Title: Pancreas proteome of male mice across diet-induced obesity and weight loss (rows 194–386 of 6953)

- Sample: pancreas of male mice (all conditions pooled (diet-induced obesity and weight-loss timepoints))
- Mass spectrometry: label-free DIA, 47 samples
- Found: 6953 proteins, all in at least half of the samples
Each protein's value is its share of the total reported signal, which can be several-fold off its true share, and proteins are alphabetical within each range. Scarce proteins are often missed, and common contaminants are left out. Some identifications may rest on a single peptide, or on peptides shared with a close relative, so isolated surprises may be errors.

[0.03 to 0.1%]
- Acad10 Acyl-CoA dehydrogenase family member 10
- Aco2 Aconitate hydratase, mitochondrial
- Actn4 Alpha-actinin-4
- Adk Adenosine kinase
- Ak3 GTP:AMP phosphotransferase AK3, mitochondrial
- Akr1b1 Aldo-keto reductase family 1 member B1
- Aldh1a7 Aldehyde dehydrogenase, cytosolic 1
- Aldh2 Aldehyde dehydrogenase, mitochondrial
- Aldh3a2 Aldehyde dehydrogenase family 3 member A2
- Aldh6a1 Methylmalonate-semialdehyde/malonate-semialdehyde dehydrogenase [acylating], mitochondrial
- Aldh7a1 Alpha-aminoadipic semialdehyde dehydrogenase
- Aldh9a1 4-trimethylaminobutyraldehyde dehydrogenase
- Anxa4 Annexin A4
- Anxa6 Annexin A6
- Apoa1 Apolipoprotein A-I
- Arcn1 Coatomer subunit delta
- Arf1 ADP-ribosylation factor 1
- Arhgdia Rho GDP-dissociation inhibitor 1
- Atp2a2 Sarcoplasmic/endoplasmic reticulum calcium ATPase 2
- Atp5f1c ATP synthase F(1) complex subunit gamma, mitochondrial
- Atp5mf ATP synthase F(0) complex subunit f, mitochondrial
- Atp5mg ATP synthase F(0) complex subunit g, mitochondrial
- Atp5pb ATP synthase peripheral stalk subunit b, mitochondrial
- Atp5pd ATP synthase peripheral stalk subunit d, mitochondrial
- Atp5po ATP synthase peripheral stalk subunit OSCP, mitochondrial
- Ca3 Carbonic anhydrase 3
- Calm1/Calm2/Calm3 Calmodulin-1
- Canx Calnexin
- Cbs Cystathionine beta-synthase
- Cdk12 Cyclin-dependent kinase 12
- Cfl1 Cofilin-1
- Ckm Creatine kinase M-type
- Cltc Clathrin heavy chain 1
- Copa Coatomer subunit alpha
- Copb1 Coatomer subunit beta
- Copb2 Coatomer subunit beta'
- Copg1 Coatomer subunit gamma-1
- Cox5a Cytochrome c oxidase subunit 5A, mitochondrial
- Cox5b Cytochrome c oxidase subunit 5B, mitochondrial
- Creld2 Protein disulfide isomerase Creld2
- Cs Citrate synthase, mitochondrial
- Cstb Cystatin-B
- Cth Cystathionine gamma-lyase
- Ctsd Cathepsin D
- Cyb5a Cytochrome b5
- Cyb5b Cytochrome b5 type B
- Cyb5r3 NADH-cytochrome b5 reductase 3
- Cycs Cytochrome c, somatic
- Dars1 Aspartate--tRNA ligase, cytoplasmic
- Ddx3x ATP-dependent RNA helicase DDX3X
- Dld Dihydrolipoyl dehydrogenase, mitochondrial
- Dmbt1 Scavenger receptor cysteine-rich domain-containing protein DMBT1
- Dnajb11 DnaJ homolog subfamily B member 11
- Dnajc3 DnaJ homolog subfamily C member 3
- Dnpep Aspartyl aminopeptidase
- Dstn Destrin
- Echs1 Enoyl-CoA hydratase, mitochondrial
- Eif2s1 Eukaryotic translation initiation factor 2 subunit 1
- Eif2s2 Eukaryotic translation initiation factor 2 subunit 2
- Eif3c Eukaryotic translation initiation factor 3 subunit C
- Eif3e Eukaryotic translation initiation factor 3 subunit E
- Emc8 ER membrane protein complex subunit 8
- Eno1 Alpha-enolase
- Ergic3 Endoplasmic reticulum-Golgi intermediate compartment protein 3
- Erp29 Endoplasmic reticulum resident protein 29
- Esd S-formylglutathione hydrolase
- Etf1 Eukaryotic peptide chain release factor subunit 1
- Etfa Electron transfer flavoprotein subunit alpha, mitochondrial
- Etfb Electron transfer flavoprotein subunit beta
- Fabp4 Fatty acid-binding protein, adipocyte
- Gars1 Glycine--tRNA ligase
- Gatm Glycine amidinotransferase, mitochondrial
- Gba2 Non-lysosomal glucosylceramidase
- Gdi2 Rab GDP dissociation inhibitor beta
- Ggt1 Glutathione hydrolase 1 proenzyme
- Glud1 Glutamate dehydrogenase 1, mitochondrial
- Gmppb Mannose-1-phosphate guanylyltransferase catalytic subunit beta
- Gnb2 Guanine nucleotide-binding protein G(I)/G(S)/G(T) subunit beta-2
- Gnmt Glycine N-methyltransferase
- Gpi Glucose-6-phosphate isomerase
- Grhpr Glyoxylate reductase/hydroxypyruvate reductase
- Gsto1 Glutathione S-transferase omega-1
- H2az1/H2az2 Histone H2A.Z
- Hadh Hydroxyacyl-coenzyme A dehydrogenase, mitochondrial
- Hadhb Trifunctional enzyme subunit beta, mitochondrial
- Hint1 Adenosine 5'-monophosphoramidase HINT1
- Hm13 Signal peptide peptidase
- Hnrnpa1 Heterogeneous nuclear ribonucleoprotein A1
- Hnrnpa2b1 Heterogeneous nuclear ribonucleoproteins A2/B1
- Hnrnpa3 Heterogeneous nuclear ribonucleoprotein A3
- Hnrnpk Heterogeneous nuclear ribonucleoprotein K
- Hsp90aa1 Heat shock protein HSP 90-alpha
- Hspa9 Stress-70 protein, mitochondrial
- Hspd1 60 kDa heat shock protein, mitochondrial
- Hspe1 10 kDa heat shock protein, mitochondrial
- Iars1 Isoleucine--tRNA ligase, cytoplasmic
- Itpr2 Inositol 1,4,5-trisphosphate-gated calcium channel ITPR2
- Ivd Isovaleryl-CoA dehydrogenase, mitochondrial
- Khsrp Far upstream element-binding protein 2
- Krtcap2 Dolichyl-diphosphooligosaccharide--protein glycosyltransferase subunit KCP2
- Lap3 Cytosol aminopeptidase
- Lgals1 Galectin-1
- Manf Mesencephalic astrocyte-derived neurotrophic factor
- Mcfd2 Multiple coagulation factor deficiency protein 2 homolog
- Mib2 E3 ubiquitin-protein ligase MIB2
- Mlec Malectin
- Myl6 Myosin light polypeptide 6
- Nans N-acetylneuraminate-9-phosphate synthase
- Ncl Nucleolin
- Ndufa4 Cytochrome c oxidase subunit NDUFA4
- Ndufs1 NADH-ubiquinone oxidoreductase 75 kDa subunit, mitochondrial
- Pah Phenylalanine-4-hydroxylase
- Pc Pyruvate carboxylase, mitochondrial
- Pcbp1 Poly(rC)-binding protein 1
- Pcbp2 Poly(rC)-binding protein 2
- Pcca Propionyl-CoA carboxylase alpha chain, mitochondrial
- Pck2 Phosphoenolpyruvate carboxykinase [GTP], mitochondrial
- Pdia4 Protein disulfide-isomerase A4
- Pebp1 Phosphatidylethanolamine-binding protein 1
- Pfdn2 Prefoldin subunit 2
- Pgk1 Phosphoglycerate kinase 1
- Pola1 DNA polymerase alpha catalytic subunit
- Prdx2 Peroxiredoxin-2
- Prdx3 Thioredoxin-dependent peroxide reductase, mitochondrial
- Preb Guanine nucleotide-exchange factor SEC12
- Prelp Prolargin
- Psap Prosaposin
- Ptma Prothymosin alpha
- Qdpr Dihydropteridine reductase
- Rab11b Ras-related protein Rab-11B
- Ran GTP-binding nuclear protein Ran
- Reg2 Lithostathine-2
- Rnh1 Ribonuclease inhibitor
- Rpl22l1 Ribosomal protein eL22-like 1
- Rpl32-ps Putative large ribosomal subunit protein eL32'
- Rpl36a Large ribosomal subunit protein eL42
- Rpl39 Large ribosomal subunit protein eL39
- Rps15 Small ribosomal subunit protein uS19
- Rps17 Small ribosomal subunit protein eS17
- Rps24 Small ribosomal subunit protein eS24
- Rps27l Small ribosomal subunit protein eS27-like
- Rps29 Small ribosomal subunit protein uS14
- Rps5 Small ribosomal subunit protein uS7
- Rps6 Small ribosomal subunit protein eS6
- Rttn Rotatin
- Sar1b Small COPII coat GTPase SAR1B
- Sars1 Serine--tRNA ligase, cytoplasmic
- Sdf2l1 Stromal cell-derived factor 2-like protein 1
- Sec11a Signal peptidase complex catalytic subunit SEC11A
- Sec11c Signal peptidase complex catalytic subunit SEC11C
- Sec23b Protein transport protein Sec23B
- Sec31a Protein transport protein Sec31A
- Sec61g Protein transport protein Sec61 subunit gamma
- Selenbp1 Methanethiol oxidase
- Serpina1a Alpha-1-antitrypsin 1-1
- Slc25a35 Solute carrier family 25 member 35
- Slc3a2 Amino acid transporter heavy chain SLC3A2
- Sord Sorbitol dehydrogenase
- Spcs1 Signal peptidase complex subunit 1
- Sptbn1 Spectrin beta chain, non-erythrocytic 1
- Srm Spermidine synthase
- Srp68 Signal recognition particle subunit SRP68
- Srprb Signal recognition particle receptor subunit beta
- Ssr3 Translocon-associated protein subunit gamma
- Sstr2 Somatostatin receptor type 2
- St13 Hsc70-interacting protein
- Stt3b Dolichyl-diphosphooligosaccharide--protein glycosyltransferase subunit STT3B
- Suclg2 Succinate--CoA ligase [GDP-forming] subunit beta, mitochondrial
- Tagln Transgelin
- Taldo1 Transaldolase
- Tars1 Threonine--tRNA ligase 1, cytoplasmic
- Tf Serotransferrin
- Tkt Transketolase
- Tmed10 Transmembrane emp24 domain-containing protein 10
- Tmed6 Transmembrane emp24 domain-containing protein 6
- Tmem214 Transmembrane protein 214
- Tmem97 Sigma intracellular receptor 2
- Tpd52 Tumor protein D52
- Tph1 Tryptophan 5-hydroxylase 1
- Tpi1 Triosephosphate isomerase
- Tpm3 Tropomyosin alpha-3 chain
- Tpt1 Translationally-controlled tumor protein
- Tram1 Translocating chain-associated membrane protein 1
- Tubb5 Tubulin beta-5 chain
- Uba1 Ubiquitin-like modifier-activating enzyme 1
- Ube2n Ubiquitin-conjugating enzyme E2 N
- Uqcrc2 Cytochrome b-c1 complex subunit 2, mitochondrial
- Vars1 Valine--tRNA ligase
- Vdac1 Non-selective voltage-gated ion channel VDAC1
- Wars1 Tryptophan--tRNA ligase, cytoplasmic
- Yars1 Tyrosine--tRNA ligase, cytoplasmic
- Ywhaq 14-3-3 protein theta
- Ywhaz 14-3-3 protein zeta/delta